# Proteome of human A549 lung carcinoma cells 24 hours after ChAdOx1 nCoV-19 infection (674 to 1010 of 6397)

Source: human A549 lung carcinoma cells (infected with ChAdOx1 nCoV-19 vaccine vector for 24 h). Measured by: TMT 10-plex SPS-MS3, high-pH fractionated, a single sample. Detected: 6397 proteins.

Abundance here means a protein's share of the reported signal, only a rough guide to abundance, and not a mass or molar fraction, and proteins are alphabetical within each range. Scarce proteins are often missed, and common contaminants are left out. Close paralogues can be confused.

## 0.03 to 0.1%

| gene name | protein name |
| --- | --- |
| ACOT9 | Acyl-coenzyme A thioesterase 9, mitochondrial |
| ADH5 | Alcohol dehydrogenase class-3 |
| ADSL | Adenylosuccinate lyase |
| AGR2 | Anterior gradient protein 2 homolog |
| AHSA1 | Activator of 90 kDa heat shock protein ATPase homolog 1 |
| ALDH18A1 | Delta-1-pyrroline-5-carboxylate synthase |
| ANXA11 | Annexin A11 |
| ANXA7 | Annexin A7 |
| ATP5PD | ATP synthase peripheral stalk subunit d, mitochondrial |
| ATP6V1A | V-type proton ATPase catalytic subunit A |
| BLVRA | Biliverdin reductase A |
| BZW2 | eIF5-mimic protein 1 |
| CBX3 | Chromobox protein homolog 3 |
| CDC5L | Cell division cycle 5-like protein |
| CEMIP2 | Cell surface hyaluronidase CEMIP2 |
| CIT | Citron Rho-interacting kinase |
| CLPX | ATP-dependent clpX-like chaperone, mitochondrial |
| CNDP2 | Cytosolic non-specific dipeptidase |
| COX5B | Cytochrome c oxidase subunit 5B, mitochondrial |
| CPNE3 | Copine-3 |
| CRYZ | Quinone oxidoreductase |
| CSNK2A1 | Casein kinase II subunit alpha |
| CSRP1 | Cysteine and glycine-rich protein 1 |
| CTSD | Cathepsin D |
| CUL1 | Cullin-1 |
| CYCS | Cytochrome c |
| DCTN2 | Dynactin subunit 2 |
| DDX18 | ATP-dependent RNA helicase DDX18 |
| DDX19A | ATP-dependent RNA helicase DDX19A |
| DDX39B | Spliceosome RNA helicase DDX39B |
| DDX42 | ATP-dependent RNA helicase DDX42 |
| DIS3 | Exosome complex exonuclease RRP44 |
| DNAJC13 | DnaJ homolog subfamily C member 13 |
| DNAJC7 | DnaJ homolog subfamily C member 7 |
| DNM2 | Dynamin-2 |
| ECH1 | Delta(3,5)-Delta(2,4)-dienoyl-CoA isomerase, mitochondrial |
| EHD2 | EH domain-containing protein 2 |
| EIF3F | Eukaryotic translation initiation factor 3 subunit F |
| ELAC2 | Zinc phosphodiesterase ELAC protein 2 |
| EMC1 | ER membrane protein complex subunit 1 |
| ERP29 | Endoplasmic reticulum resident protein 29 |
| FANCI | Fanconi anemia group I protein |
| FBL | rRNA 2'-O-methyltransferase fibrillarin |
| FKBP3 | Peptidyl-prolyl cis-trans isomerase FKBP3 |
| FUBP3 | Far upstream element-binding protein 3 |
| GALNT2 | Polypeptide N-acetylgalactosaminyltransferase 2 |
| GCC2 | GRIP and coiled-coil domain-containing protein 2 |
| GFM1 | Elongation factor G, mitochondrial |
| GIGYF2 | GRB10-interacting GYF protein 2 |
| GRPEL1 | GrpE protein homolog 1, mitochondrial |
| HMGA1 | High mobility group protein HMG-I/HMG-Y |
| HMGB3 | High mobility group protein B3 |
| HNRNPDL | Heterogeneous nuclear ribonucleoprotein D-like |
| IGF2BP3 | Insulin-like growth factor 2 mRNA-binding protein 3 |
| IK | Protein Red |
| IPO9 | Importin-9 |
| ITGB5 | Integrin beta-5 |
| ITPR3 | Inositol 1,4,5-trisphosphate-gated calcium channel ITPR3 |
| JPT2 | Jupiter microtubule associated homolog 2 |
| LAMC1 | Laminin subunit gamma-1 |
| LGALS1 | Galectin-1 |
| LIG3 | DNA ligase 3 |
| LRRC47 | Leucine-rich repeat-containing protein 47 |
| LUC7L2 | Putative RNA-binding protein Luc7-like 2 |
| MAPRE1 | Microtubule-associated protein RP/EB family member 1 |
| MTHFD1L | Monofunctional C1-tetrahydrofolate synthase, mitochondrial |
| MYO5A | Unconventional myosin-Va |
| NCAPH | Condensin complex subunit 2 |
| NIBAN2 | Protein Niban 2 |
| NOL11 | Nucleolar protein 11 |
| NPLOC4 | Nuclear protein localization protein 4 homolog |
| NR3C1 | Glucocorticoid receptor |
| NSFL1C | NSFL1 cofactor p47 |
| NUFIP2 | FMR1-interacting protein NUFIP2 |
| NUP153 | Nuclear pore complex protein Nup153 |
| OSBP | Oxysterol-binding protein 1 |
| PAFAH1B1 | Platelet-activating factor acetylhydrolase IB subunit beta |
| PDAP1 | 28 kDa heat- and acid-stable phosphoprotein |
| PDHB | Pyruvate dehydrogenase E1 component subunit beta, mitochondrial |
| PEBP1 | Phosphatidylethanolamine-binding protein 1 |
| PHGDH | D-3-phosphoglycerate dehydrogenase |
| PIR | Pirin |
| PITPNB | Phosphatidylinositol transfer protein beta isoform |
| PLIN3 | Perilipin-3 |
| PLOD2 | Procollagen-lysine,2-oxoglutarate 5-dioxygenase 2 |
| PLXNB2 | Plexin-B2 |
| PNPT1 | Polyribonucleotide nucleotidyltransferase 1, mitochondrial |
| POP1 | Ribonucleases P/MRP protein subunit POP1 |
| PPID | Peptidyl-prolyl cis-trans isomerase D |
| PPM1G | Protein phosphatase 1G |
| PREP | Prolyl endopeptidase |
| PSMA5 | Proteasome subunit alpha type-5 |
| PSME4 | Proteasome activator complex subunit 4 |
| PTGES3 | Prostaglandin E synthase 3 |
| PUM3 | Pumilio homolog 3 |
| RAB2A | Ras-related protein Rab-2A |
| RAI14 | Ankycorbin |
| RBM12 | RNA-binding protein 12 |
| RBM14 | RNA-binding protein 14 |
| RBM25 | RNA-binding protein 25 |
| RNF20 | E3 ubiquitin-protein ligase BRE1A |
| RPL12 | Large ribosomal subunit protein uL11 |
| RPL26 | Large ribosomal subunit protein uL24 |
| RPL27 | Large ribosomal subunit protein eL27 |
| RPL9 | Large ribosomal subunit protein uL6 |
| RPS25 | Small ribosomal subunit protein eS25 |
| RPS8 | Small ribosomal subunit protein eS8 |
| SART1 | U4/U6.U5 tri-snRNP-associated protein 1 |
| SCP2 | Sterol carrier protein 2 |
| SCRIB | Protein scribble homolog |
| SCRN1 | Secernin-1 |
| SEC16A | Protein transport protein Sec16A |
| SEPTIN2 | Septin-2 |
| SH3KBP1 | SH3 domain-containing kinase-binding protein 1 |
| SIPA1L3 | Signal-induced proliferation-associated 1-like protein 3 |
| SMARCA5 | SWI/SNF-related matrix-associated actin-dependent regulator of chromatin subfamily A member 5 |
| SMARCC1 | SWI/SNF complex subunit SMARCC1 |
| SOD1 | Superoxide dismutase [Cu-Zn] |
| SRC | Proto-oncogene tyrosine-protein kinase Src |
| SUGT1 | Protein SGT1 homolog |
| SUPT6H | Transcription elongation factor SPT6 |
| SYMPK | Symplekin |
| TAF15 | TATA-binding protein-associated factor 2N |
| THOC2 | THO complex subunit 2 |
| THOP1 | Thimet oligopeptidase |
| TMSB10 | Thymosin beta-10 |
| TRIM16 | Tripartite motif-containing protein 16 |
| TRIM25 | E3 ubiquitin/ISG15 ligase TRIM25 |
| U2AF2 | Splicing factor U2AF 65 kDa subunit |
| U2SURP | U2 snRNP-associated SURP motif-containing protein |
| UBAP2L | Ubiquitin-associated protein 2-like |
| UBE2N | Ubiquitin-conjugating enzyme E2 N |
| UBR5 | E3 ubiquitin-protein ligase UBR5 |
| UQCRC2 | Cytochrome b-c1 complex subunit 2, mitochondrial |
| USP10 | Ubiquitin carboxyl-terminal hydrolase 10 |
| USP8 | Ubiquitin carboxyl-terminal hydrolase 8 |
| WASHC2C | WASH complex subunit 2C |
| WNK1 | Serine/threonine-protein kinase WNK1 |

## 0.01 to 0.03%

| symbol | name |
| --- | --- |
| ABCC4 | ATP-binding cassette sub-family C member 4 |
| ACTR2 | Actin-related protein 2 |
| ADNP | Activity-dependent neuroprotector homeobox protein |
| AGRN | Agrin |
| AHCYL1 | S-adenosylhomocysteine hydrolase-like protein 1 |
| AIP | AH receptor-interacting protein |
| ALDH1B1 | Aldehyde dehydrogenase X, mitochondrial |
| ANKFY1 | Rabankyrin-5 |
| AP1G1 | AP-1 complex subunit gamma-1 |
| AP2A2 | AP-2 complex subunit alpha-2 |
| APMAP | Adipocyte plasma membrane-associated protein |
| ATP13A1 | Endoplasmic reticulum transmembrane helix translocase |
| ATP5PO | ATP synthase peripheral stalk subunit OSCP, mitochondrial |
| BAIAP2L1 | BAR/IMD domain-containing adapter protein 2-like 1 |
| BANF1 | Barrier-to-autointegration factor |
| BMS1 | Ribosome biogenesis protein BMS1 homolog |
| BPTF | Nucleosome-remodeling factor subunit BPTF |
| BUB3 | Mitotic checkpoint protein BUB3 |
| CAPRIN1 | Caprin-1 |
| CAPZA1 | F-actin-capping protein subunit alpha-1 |
| CAVIN1 | Caveolae-associated protein 1 |
| CD2AP | CD2-associated protein |
| CD44 | CD44 antigen |
| CDC37 | Hsp90 co-chaperone Cdc37 |
| CDC73 | Parafibromin |
| COX4I1 | Cytochrome c oxidase subunit 4 isoform 1, mitochondrial |
| CPSF6 | Cleavage and polyadenylation specificity factor subunit 6 |
| CSK | Tyrosine-protein kinase CSK |
| CTR9 | RNA polymerase-associated protein CTR9 homolog |
| CUX1 | Homeobox protein cut-like 1 |
| CYP24A1 | 1,25-dihydroxyvitamin D(3) 24-hydroxylase, mitochondrial |
| DARS2 | Aspartate--tRNA ligase, mitochondrial |
| DBNL | Drebrin-like protein |
| DDX41 | Probable ATP-dependent RNA helicase DDX41 |
| DENND4C | DENN domain-containing protein 4C |
| DKC1 | H/ACA ribonucleoprotein complex subunit DKC1 |
| DLST | Dihydrolipoyllysine-residue succinyltransferase component of 2-oxoglutarate dehydrogenase complex, mitochondrial |
| DNAAF5 | Dynein axonemal assembly factor 5 |
| DNAJC9 | DnaJ homolog subfamily C member 9 |
| DTYMK | Thymidylate kinase |
| DYNC1I2 | Cytoplasmic dynein 1 intermediate chain 2 |
| DYNC1LI2 | Cytoplasmic dynein 1 light intermediate chain 2 |
| EDC4 | Enhancer of mRNA-decapping protein 4 |
| EIF1AX | Eukaryotic translation initiation factor 1A, X-chromosomal |
| EIF2AK2 | Interferon-induced, double-stranded RNA-activated protein kinase |
| EIF3J | Eukaryotic translation initiation factor 3 subunit J |
| EIF4A3 | Eukaryotic initiation factor 4A-III |
| ELP1 | Elongator complex protein 1 |
| EPS15L1 | Epidermal growth factor receptor substrate 15-like 1 |
| EPS8L2 | Epidermal growth factor receptor kinase substrate 8-like protein 2 |
| ERO1A | ERO1-like protein alpha |
| ESF1 | ESF1 homolog |
| EXOC4 | Exocyst complex component 4 |
| FAM50A | Protein FAM50A |
| FEN1 | Flap endonuclease 1 |
| FLOT2 | Flotillin-2 |
| G3BP2 | Ras GTPase-activating protein-binding protein 2 |
| GAPVD1 | GTPase-activating protein and VPS9 domain-containing protein 1 |
| GBE1 | 1,4-alpha-glucan-branching enzyme |
| GCLM | Glutamate--cysteine ligase regulatory subunit |
| GNA13 | Guanine nucleotide-binding protein subunit alpha-13 |
| GNL3 | Guanine nucleotide-binding protein-like 3 |
| GOLGA2 | Golgin subfamily A member 2 |
| GOLGA3 | Golgin subfamily A member 3 |
| GOT1 | Aspartate aminotransferase, cytoplasmic |
| GRHPR | Glyoxylate reductase/hydroxypyruvate reductase |
| GSN | Gelsolin |
| GSS | Glutathione synthetase |
| H1-2 | Histone H1.2 |
| H1-3 | Histone H1.3 |
| H1-5 | Histone H1.5 |
| H2AX | Histone H2AX |
| HK1 | Hexokinase-1 |
| HLTF | Helicase-like transcription factor |
| HMGB2 | High mobility group protein B2 |
| HNRNPH3 | Heterogeneous nuclear ribonucleoprotein H3 |
| HSPBP1 | Hsp70-binding protein 1 |
| HTATSF1 | 17S U2 SnRNP complex component HTATSF1 |
| IDH2 | Isocitrate dehydrogenase [NADP], mitochondrial |
| IDH3A | Isocitrate dehydrogenase [NAD] subunit alpha, mitochondrial |
| IKBIP | Inhibitor of nuclear factor kappa-B kinase-interacting protein |
| ITGA6 | Integrin alpha-6 |
| ITPA | Inosine triphosphate pyrophosphatase |
| KIF13B | Kinesin-like protein KIF13B |
| KIF21A | Kinesin-like protein KIF21A |
| KIF23 | Kinesin-like protein KIF23 |
| KIF2A | Kinesin-like protein KIF2A |
| KNTC1 | Kinetochore-associated protein 1 |
| LIG1 | DNA ligase 1 |
| LIMCH1 | LIM and calponin homology domains-containing protein 1 |
| LMAN2 | Vesicular integral-membrane protein VIP36 |
| LMCD1 | LIM and cysteine-rich domains protein 1 |
| LMNB2 | Lamin-B2 |
| MAP2K2 | Dual specificity mitogen-activated protein kinase kinase 2 |
| MAT2B | Methionine adenosyltransferase 2 subunit beta |
| ME1 | NADP-dependent malic enzyme |
| ME2 | NAD-dependent malic enzyme, mitochondrial |
| MID1 | E3 ubiquitin-protein ligase Midline-1 |
| MISP | Mitotic interactor and substrate of PLK1 |
| MLEC | Malectin |
| MRE11 | Double-strand break repair protein MRE11 |
| MRPS27 | Small ribosomal subunit protein mS27 |
| MTOR | Serine/threonine-protein kinase mTOR |
| MYH14 | Myosin-14 |
| NAA25 | N-alpha-acetyltransferase 25, NatB auxiliary subunit |
| NACA | Nascent polypeptide-associated complex subunit alpha, muscle-specific form |
| NAXE | NAD(P)H-hydrate epimerase |
| NCBP1 | Nuclear cap-binding protein subunit 1 |
| NEK9 | Serine/threonine-protein kinase Nek9 |
| NEMF | Ribosome quality control complex subunit NEMF |
| NLRP2 | NACHT, LRR and PYD domains-containing protein 2 |
| NOP56 | Nucleolar protein 56 |
| NRCAM | Neuronal cell adhesion molecule |
| NUP133 | Nuclear pore complex protein Nup133 |
| NUP88 | Nuclear pore complex protein Nup88 |
| NXF1 | Nuclear RNA export factor 1 |
| PC | Pyruvate carboxylase, mitochondrial |
| PCBP2 | Poly(rC)-binding protein 2 |
| PDLIM1 | PDZ and LIM domain protein 1 |
| PDS5B | Sister chromatid cohesion protein PDS5 homolog B |
| PDXDC1 | Pyridoxal-dependent decarboxylase domain-containing protein 1 |
| PFDN5 | Prefoldin subunit 5 |
| PGM2 | Phosphopentomutase |
| PKN2 | Serine/threonine-protein kinase N2 |
| PMM2 | Phosphomannomutase 2 |
| PPP1CA | Serine/threonine-protein phosphatase PP1-alpha catalytic subunit |
| PPP4R3A | Serine/threonine-protein phosphatase 4 regulatory subunit 3A |
| PPP5C | Serine/threonine-protein phosphatase 5 |
| PRKAR2A | cAMP-dependent protein kinase type II-alpha regulatory subunit |
| PRP4K | Serine/threonine-protein kinase PRP4 homolog |
| PRPF4 | U4/U6 small nuclear ribonucleoprotein Prp4 |
| PRPS1 | Ribose-phosphate pyrophosphokinase 1 |
| PTBP1 | Polypyrimidine tract-binding protein 1 |
| PTMA | Prothymosin alpha |
| PTPN11 | Tyrosine-protein phosphatase non-receptor type 11 |
| RAB3GAP1 | Rab3 GTPase-activating protein catalytic subunit |
| RAE1 | mRNA export factor RAE1 |
| RAP1GDS1 | Rap1 GTPase-GDP dissociation stimulator 1 |
| RBBP7 | Histone-binding protein RBBP7 |
| RBM39 | RNA-binding protein 39 |
| RCC2 | Protein RCC2 |
| RHOG | Rho-related GTP-binding protein RhoG |
| RO60 | RNA-binding protein RO60 |
| RPL15 | Large ribosomal subunit protein eL15 |
| RPL22 | Large ribosomal subunit protein eL22 |
| RPL31 | Large ribosomal subunit protein eL31 |
| RPL35A | Large ribosomal subunit protein eL33 |
| RPL38 | Large ribosomal subunit protein eL38 |
| RPLP1 | Large ribosomal subunit protein P1 |
| RPS18 | Small ribosomal subunit protein uS13 |
| RSU1 | Ras suppressor protein 1 |
| RTN4 | Reticulon-4 |
| RTRAF | RNA transcription, translation and transport factor protein |
| S100A11 | Protein S100-A11 |
| SBNO1 | Protein strawberry notch homolog 1 |
| SF1 | Splicing factor 1 |
| SF3A3 | Splicing factor 3A subunit 3 |
| SKP1 | S-phase kinase-associated protein 1 |
| SLC1A5 | Neutral amino acid transporter B(0) |
| SLC7A5 | Large neutral amino acids transporter small subunit 1 |
| SMS | Spermine synthase |
| SMU1 | WD40 repeat-containing protein SMU1 |
| SNRPD2 | Small nuclear ribonucleoprotein Sm D2 |
| SNRPD3 | Small nuclear ribonucleoprotein Sm D3 |
| SNX1 | Sorting nexin-1 |
| SNX5 | Sorting nexin-5 |
| SON | Protein SON |
| SPECC1 | Cytospin-B |
| SPR | Sepiapterin reductase |
| SRPRB | Signal recognition particle receptor subunit beta |
| STAG2 | Cohesin subunit SA-2 |
| STAU1 | Double-stranded RNA-binding protein Staufen homolog 1 |
| STT3A | Dolichyl-diphosphooligosaccharide--protein glycosyltransferase subunit STT3A |
| STXBP3 | Syntaxin-binding protein 3 |
| SUCLG2 | Succinate--CoA ligase [GDP-forming] subunit beta, mitochondrial |
| SYAP1 | Synapse-associated protein 1 |
| SYNE2 | Nesprin-2 |
| TARDBP | TAR DNA-binding protein 43 |
| TFG | Protein TFG |
| THOC1 | THO complex subunit 1 |
| TMED2 | Transmembrane emp24 domain-containing protein 2 |
| TMEM214 | Transmembrane protein 214 |
| TMPO | Lamina-associated polypeptide 2, isoform alpha |
| TOMM40 | Mitochondrial import receptor subunit TOM40 homolog |
| TRIP11 | Thyroid receptor-interacting protein 11 |
| TRMT10C | tRNA methyltransferase 10 homolog C |
| TUBB3 | Tubulin beta-3 chain |
| TXLNA | Alpha-taxilin |
| UBE2M | NEDD8-conjugating enzyme Ubc12 |
| UMPS | Uridine 5'-monophosphate synthase |
| USP15 | Ubiquitin carboxyl-terminal hydrolase 15 |
| VASP | Vasodilator-stimulated phosphoprotein |
| VAT1 | Synaptic vesicle membrane protein VAT-1 homolog |
| WASHC5 | WASH complex subunit 5 |
| WBP11 | WW domain-binding protein 11 |
| XPNPEP1 | Xaa-Pro aminopeptidase 1 |
| XPO7 | Exportin-7 |
| XPOT | Exportin-T |
| YWHAB | 14-3-3 protein beta/alpha |